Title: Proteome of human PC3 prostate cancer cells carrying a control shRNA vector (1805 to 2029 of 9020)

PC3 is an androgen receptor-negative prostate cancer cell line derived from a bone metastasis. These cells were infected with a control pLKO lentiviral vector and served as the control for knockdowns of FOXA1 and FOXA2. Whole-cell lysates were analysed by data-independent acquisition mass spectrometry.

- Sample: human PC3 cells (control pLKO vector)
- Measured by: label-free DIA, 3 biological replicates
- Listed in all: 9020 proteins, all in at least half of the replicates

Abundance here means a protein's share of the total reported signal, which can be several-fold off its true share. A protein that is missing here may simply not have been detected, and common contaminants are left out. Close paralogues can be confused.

1805. Serine/threonine-protein phosphatase 6 regulatory subunit 3 (PPP6R3): 100 ppm
1806. Adenosine 3'-phospho 5'-phosphosulfate transporter 1 (SLC35B2): 100 ppm
1807. Heme-binding protein 1 (HEBP1): 100 ppm
1808. Ribosomal protein uL30-like (RPL7L1): 100 ppm
1809. Rho GTPase-activating protein 1 (ARHGAP1): 100 ppm
1810. Replication protein A 32 kDa subunit (RPA2): 100 ppm
1811. RRP15-like protein (RRP15): 100 ppm
1812. Cleavage stimulation factor subunit 3 (CSTF3): 99 ppm
1813. Esterase OVCA2 (OVCA2): 99 ppm
1814. IST1 homolog (IST1): 99 ppm
1815. ATP-dependent RNA helicase SUPV3L1, mitochondrial (SUPV3L1): 99 ppm
1816. Nuclear cap-binding protein subunit 1 (NCBP1): 99 ppm
1817. SWI/SNF-related matrix-associated actin-dependent regulator of chromatin subfamily A member 4 (SMARCA4): 99 ppm
1818. Serine/threonine-protein kinase PRP4 homolog (PRP4K): 99 ppm
1819. Thymocyte nuclear protein 1 (THYN1): 99 ppm
1820. GPI-anchor transamidase (PIGK): 99 ppm
1821. Nuclear pore complex protein Nup107 (NUP107): 99 ppm
1822. Protein disulfide isomerase CRELD2 (CRELD2): 99 ppm
1823. Ribosome biogenesis protein BMS1 homolog (BMS1): 99 ppm
1824. AP-1 complex subunit sigma-1A (AP1S1): 99 ppm
1825. Alpha-1,3/1,6-mannosyltransferase ALG2 (ALG2): 99 ppm
1826. Probable cytosolic iron-sulfur protein assembly protein CIAO1 (CIAO1): 98 ppm
1827. Splicing factor 3B subunit 5 (SF3B5): 98 ppm
1828. Hydroxymethylglutaryl-CoA synthase, cytoplasmic (HMGCS1): 98 ppm
1829. Polyhomeotic-like protein 2 (PHC2): 98 ppm
1830. Ras-related protein Rap-2b (RAP2B): 98 ppm
1831. Something about silencing protein 10 (UTP3): 98 ppm
1832. Elongation factor G, mitochondrial (GFM1): 98 ppm
1833. U4/U6 small nuclear ribonucleoprotein Prp4 (PRPF4): 98 ppm
1834. Leukocyte surface antigen CD47 (CD47): 98 ppm
1835. HEAT repeat-containing protein 1 (HEATR1): 98 ppm
1836. Dolichyl-diphosphooligosaccharide--protein glycosyltransferase subunit MAGT1 (MAGT1): 98 ppm
1837. Lysophospholipase-like protein 1 (LYPLAL1): 98 ppm
1838. Ubiquitin thioesterase otulin (OTULIN): 98 ppm
1839. CDK5 regulatory subunit-associated protein 3 (CDK5RAP3): 98 ppm
1840. WASH complex subunit 5 (WASHC5): 98 ppm
1841. Syntaxin-12 (STX12): 97 ppm
1842. ATP synthase peripheral stalk subunit F6, mitochondrial (ATP5PF): 97 ppm
1843. Acyl-CoA 6-desaturase (FADS2): 97 ppm
1844. Tumor susceptibility gene 101 protein (TSG101): 97 ppm
1845. TIR domain-containing adapter molecule 2 (TICAM2): 97 ppm
1846. 5'-nucleotidase domain-containing protein 2 (NT5DC2): 97 ppm
1847. Eukaryotic translation initiation factor 2D (EIF2D): 97 ppm
1848. Vitamin K epoxide reductase complex subunit 1-like protein 1 (VKORC1L1): 97 ppm
1849. Pre-B-cell leukemia transcription factor-interacting protein 1 (PBXIP1): 97 ppm
1850. Nuclear factor NF-kappa-B p105 subunit (NFKB1): 97 ppm
1851. ATP-dependent 6-phosphofructokinase, muscle type (PFKM): 97 ppm
1852. U5 small nuclear ribonucleoprotein 40 kDa protein (SNRNP40): 97 ppm
1853. Coatomer subunit gamma-2 (COPG2): 97 ppm
1854. Enhancer of mRNA-decapping protein 4 (EDC4): 97 ppm
1855. Cytosolic Fe-S cluster assembly factor NUBP2 (NUBP2): 97 ppm
1856. Wolframin (WFS1): 97 ppm
1857. WD repeat-containing protein 3 (WDR3): 97 ppm
1858. 3-mercaptopyruvate sulfurtransferase (MPST): 96 ppm
1859. NPC intracellular cholesterol transporter 2 (NPC2): 96 ppm
1860. Leucine carboxyl methyltransferase 1 (LCMT1): 96 ppm
1861. 2-aminoethanethiol dioxygenase (ADO): 96 ppm
1862. Protein BRICK1 (BRK1): 96 ppm
1863. Apoptosis regulator BAX (BAX): 96 ppm
1864. Anamorsin (CIAPIN1): 96 ppm
1865. 45 kDa calcium-binding protein (SDF4): 96 ppm
1866. DCN1-like protein 5 (DCUN1D5): 96 ppm
1867. Cytoskeleton-associated protein 5 (CKAP5): 96 ppm
1868. Ubiquitin conjugation factor E4 A (UBE4A): 96 ppm
1869. SNW domain-containing protein 1 (SNW1): 95 ppm
1870. Glyoxylate reductase/hydroxypyruvate reductase (GRHPR): 95 ppm
1871. Ras-related protein Rab-12 (RAB12): 95 ppm
1872. Phosphopantothenate--cysteine ligase (PPCS): 95 ppm
1873. Synaptosomal-associated protein 29 (SNAP29): 95 ppm
1874. Exosome complex component RRP4 (EXOSC2): 95 ppm
1875. Exonuclease 3'-5' domain-containing protein 2 (EXD2): 95 ppm
1876. BUB3-interacting and GLEBS motif-containing protein ZNF207 (ZNF207): 95 ppm
1877. MICOS complex subunit MIC19 (CHCHD3): 95 ppm
1878. Rab-like protein 6 (RABL6): 95 ppm
1879. Cadherin-2 (CDH2): 95 ppm
1880. Ribosome biogenesis protein BOP1 (BOP1): 95 ppm
1881. Centrosomal protein of 170 kDa (CEP170): 95 ppm
1882. UDP-N-acetylglucosamine--peptide N-acetylglucosaminyltransferase 110 kDa subunit (OGT): 95 ppm
1883. Dr1-associated corepressor (DRAP1): 95 ppm
1884. Large ribosomal subunit protein mL39 (MRPL39): 95 ppm
1885. Succinate--CoA ligase [ADP-forming] subunit beta, mitochondrial (SUCLA2): 95 ppm
1886. Histone acetyltransferase type B catalytic subunit (HAT1): 95 ppm
1887. Prostaglandin reductase 2 (PTGR2): 95 ppm
1888. General transcription factor IIE subunit 1 (GTF2E1): 95 ppm
1889. Cysteine-rich protein 1 (CRIP1): 95 ppm
1890. U3 small nucleolar RNA-associated protein 15 homolog (UTP15): 94 ppm
1891. Interferon regulatory factor 3 (IRF3): 94 ppm
1892. Methylosome protein WDR77 (WDR77): 94 ppm
1893. Reticulon-4 (RTN4): 94 ppm
1894. WD repeat-containing protein 18 (WDR18): 94 ppm
1895. Small ribosomal subunit protein mS23 (MRPS23): 94 ppm
1896. Multivesicular body subunit 12A (MVB12A): 94 ppm
1897. Serine/arginine repetitive matrix protein 1 (SRRM1): 94 ppm
1898. CXXC motif containing zinc binding protein (CZIB): 94 ppm
1899. Metalloproteinase inhibitor 1 (TIMP1): 94 ppm
1900. Stromal interaction molecule 1 (STIM1): 94 ppm
1901. Threonine--tRNA ligase, mitochondrial (TARS2): 93 ppm
1902. Endoplasmic reticulum membrane protein complex subunit 7 (EMC7): 93 ppm
1903. Huntingtin-interacting protein K (HYPK): 93 ppm
1904. Rho guanine nucleotide exchange factor 1 (ARHGEF1): 93 ppm
1905. Ras-related C3 botulinum toxin substrate 2 (RAC2): 93 ppm
1906. Golgin subfamily A member 2 (GOLGA2): 93 ppm
1907. Pre-rRNA-processing protein TSR1 homolog (TSR1): 93 ppm
1908. Glutamate--cysteine ligase regulatory subunit (GCLM): 93 ppm
1909. Endoplasmic reticulum lectin 1 (ERLEC1): 93 ppm
1910. Superkiller complex protein 8 (SKIC8): 93 ppm
1911. Phosphatidylinositol 5-phosphate 4-kinase type-2 gamma (PIP4K2C): 93 ppm
1912. RNA polymerase-associated protein RTF1 homolog (RTF1): 92 ppm
1913. Monofunctional C1-tetrahydrofolate synthase, mitochondrial (MTHFD1L): 92 ppm
1914. Poly(ADP-ribose) glycohydrolase (PARG): 92 ppm
1915. Protein NipSnap homolog 2 (NIPSNAP2): 92 ppm
1916. 3-keto-steroid reductase/17-beta-hydroxysteroid dehydrogenase 7 (HSD17B7): 92 ppm
1917. Replication factor C subunit 4 (RFC4): 92 ppm
1918. Thioredoxin-related transmembrane protein 2 (TMX2): 92 ppm
1919. Polymerase delta-interacting protein 3 (POLDIP3): 92 ppm
1920. Neurochondrin (NCDN): 92 ppm
1921. Protein FAM162A (FAM162A): 92 ppm
1922. Proteasomal ubiquitin receptor ADRM1 (ADRM1): 92 ppm
1923. Lipoamide acyltransferase component of branched-chain alpha-keto acid dehydrogenase complex, mitochondrial (DBT): 91 ppm
1924. Serine/threonine-protein phosphatase 2A activator (PTPA): 91 ppm
1925. Vacuolar protein sorting-associated protein 51 homolog (VPS51): 91 ppm
1926. Synaptobrevin homolog YKT6 (YKT6): 91 ppm
1927. ATP-dependent RNA helicase DDX42 (DDX42): 91 ppm
1928. Ceramide synthase 2 (CERS2): 91 ppm
1929. Chromosome alignment-maintaining phosphoprotein 1 (CHAMP1): 91 ppm
1930. Astrocytic phosphoprotein PEA-15 (PEA15): 91 ppm
1931. Tropomyosin alpha-1 chain (TPM1): 91 ppm
1932. Serine/threonine-protein kinase VRK1 (VRK1): 91 ppm
1933. 5'(3')-deoxyribonucleotidase, cytosolic type (NT5C): 91 ppm
1934. Hydroxymethylglutaryl-CoA lyase, mitochondrial (HMGCL): 91 ppm
1935. Exosome complex component RRP42 (EXOSC7): 91 ppm
1936. c-Myc-binding protein (MYCBP): 91 ppm
1937. DCC-interacting protein 13-alpha (APPL1): 91 ppm
1938. Disks large-associated protein 5 (DLGAP5): 91 ppm
1939. Cytochrome c oxidase subunit 6C (COX6C): 91 ppm
1940. Zinc finger protein 185 (ZNF185): 91 ppm
1941. Dynactin subunit 3 (DCTN3): 90 ppm
1942. Large ribosomal subunit protein bL17m (MRPL17): 90 ppm
1943. Polymerase delta-interacting protein 2 (POLDIP2): 90 ppm
1944. Rho-associated protein kinase 1 (ROCK1): 90 ppm
1945. U4/U6.U5 small nuclear ribonucleoprotein 27 kDa protein (SNRNP27): 90 ppm
1946. NADPH--cytochrome P450 reductase (POR): 90 ppm
1947. Cytochrome c oxidase assembly protein COX19 (COX19): 90 ppm
1948. Nuclear pore complex protein Nup160 (NUP160): 90 ppm
1949. Protein diaphanous homolog 1 (DIAPH1): 90 ppm
1950. Agrin (AGRN): 90 ppm
1951. Serine/threonine-protein kinase A-Raf (ARAF): 90 ppm
1952. Glutamate-rich WD repeat-containing protein 1 (GRWD1): 90 ppm
1953. Polynucleotide 5'-hydroxyl-kinase NOL9 (NOL9): 90 ppm
1954. TBC1 domain family member 23 (TBC1D23): 90 ppm
1955. E3 ubiquitin-protein ligase CBL (CBL): 90 ppm
1956. FAST kinase domain-containing protein 5, mitochondrial (FASTKD5): 89 ppm
1957. Collagen alpha-2(VI) chain (COL6A2): 89 ppm
1958. Proteasomal ATPase-associated factor 1 (PAAF1): 89 ppm
1959. Deoxyhypusine hydroxylase (DOHH): 89 ppm
1960. Splicing regulatory glutamine/lysine-rich protein 1 (SREK1): 89 ppm
1961. DnaJ homolog subfamily C member 13 (DNAJC13): 89 ppm
1962. eIF5-mimic protein 1 (BZW2): 89 ppm
1963. Ras-related protein Rab-8A (RAB8A): 89 ppm
1964. AP-3 complex subunit sigma-1 (AP3S1): 89 ppm
1965. Methylthioribulose-1-phosphate dehydratase (APIP): 89 ppm
1966. Major vault protein (MVP): 89 ppm
1967. WW domain-binding protein 11 (WBP11): 89 ppm
1968. Nucleobindin-1 (NUCB1): 89 ppm
1969. Man(5)GlcNAc(2)-PP-dolichol translocation protein RFT1 (RFT1): 89 ppm
1970. SCY1-like protein 2 (SCYL2): 89 ppm
1971. Sulfide:quinone oxidoreductase, mitochondrial (SQOR): 89 ppm
1972. Bifunctional coenzyme A synthase (COASY): 89 ppm
1973. U3 small nucleolar RNA-associated protein 4 homolog (UTP4): 88 ppm
1974. Poly(rC)-binding protein 3 (PCBP3): 88 ppm
1975. GDP-fucose protein O-fucosyltransferase 4 (FUT11): 88 ppm
1976. Adenosine 5'-monophosphoramidase HINT2 (HINT2): 88 ppm
1977. Radixin (RDX): 88 ppm
1978. Bcl2-associated agonist of cell death (BAD): 88 ppm
1979. Protein CDV3 homolog (CDV3): 88 ppm
1980. Protein scribble homolog (SCRIB): 88 ppm
1981. Large ribosomal subunit protein bL9m (MRPL9): 88 ppm
1982. Tight junction protein 2 (TJP2): 88 ppm
1983. Basement membrane-specific heparan sulfate proteoglycan core protein (HSPG2): 88 ppm
1984. Glutamate--cysteine ligase catalytic subunit (GCLC): 88 ppm
1985. Heat shock-related 70 kDa protein 2 (HSPA2): 88 ppm
1986. Oligosaccharyltransferase complex subunit OSTC (OSTC): 87 ppm
1987. E3 ubiquitin-protein ligase RNF181 (RNF181): 87 ppm
1988. Protein CUSTOS (CUSTOS): 87 ppm
1989. Very long chain fatty acid elongase 1 (ELOVL1): 87 ppm
1990. Cdc42-interacting protein 4 (TRIP10): 87 ppm
1991. Lysophosphatidylcholine acyltransferase 1 (LPCAT1): 87 ppm
1992. Rho-related GTP-binding protein RhoC (RHOC): 87 ppm
1993. Tapasin (TAPBP): 87 ppm
1994. Programmed cell death protein 2-like (PDCD2L): 87 ppm
1995. Exosome complex component RRP40 (EXOSC3): 87 ppm
1996. Peroxisomal membrane protein PEX14 (PEX14): 87 ppm
1997. Eukaryotic translation initiation factor 4B (EIF4B): 87 ppm
1998. Proline-, glutamic acid- and leucine-rich protein 1 (PELP1): 87 ppm
1999. 17S U2 SnRNP complex component HTATSF1 (HTATSF1): 86 ppm
2000. Glutathione peroxidase 1 (GPX1): 86 ppm
2001. Sorting nexin-4 (SNX4): 86 ppm
2002. Superkiller complex protein 3 (SKIC3): 86 ppm
2003. Exportin-7 (XPO7): 86 ppm
2004. Protein transport protein Sec16A (SEC16A): 86 ppm
2005. Constitutive coactivator of PPAR-gamma-like protein 1 (FAM120A): 86 ppm
2006. Tensin-3 (TNS3): 86 ppm
2007. Ras-related protein Rab-23 (RAB23): 86 ppm
2008. ADP-ribosylation factor GTPase-activating protein 2 (ARFGAP2): 86 ppm
2009. Protein IWS1 homolog (IWS1): 86 ppm
2010. Lysophosphatidic acid phosphatase type 6 (ACP6): 86 ppm
2011. Protein SAAL1 (SAAL1): 86 ppm
2012. Oxaloacetate tautomerase FAHD1, mitochondrial (FAHD1): 85 ppm
2013. Leucyl-cystinyl aminopeptidase (LNPEP): 85 ppm
2014. Dynamin-1 (DNM1): 85 ppm
2015. Prostaglandin reductase 1 (PTGR1): 85 ppm
2016. Transcriptional regulator QRICH1 (QRICH1): 85 ppm
2017. Nuclear receptor-binding protein (NRBP1): 85 ppm
2018. Acetoacetyl-CoA synthetase (AACS): 85 ppm
2019. Nuclear pore complex protein Nup88 (NUP88): 85 ppm
2020. Melanoma inhibitory activity protein 2 (MIA2): 85 ppm
2021. Inactive tyrosine-protein kinase 7 (PTK7): 85 ppm
2022. NAD-dependent malic enzyme, mitochondrial (ME2): 85 ppm
2023. Protein FAM98B (FAM98B): 85 ppm
2024. Isovaleryl-CoA dehydrogenase, mitochondrial (IVD): 84 ppm
2025. Actin-histidine N-methyltransferase (SETD3): 84 ppm
2026. Glial fibrillary acidic protein (GFAP): 84 ppm
2027. Heat shock 70 kDa protein 4L (HSPA4L): 84 ppm
2028. Follistatin-related protein 1 (FSTL1): 84 ppm
2029. Opioid growth factor receptor (OGFR): 84 ppm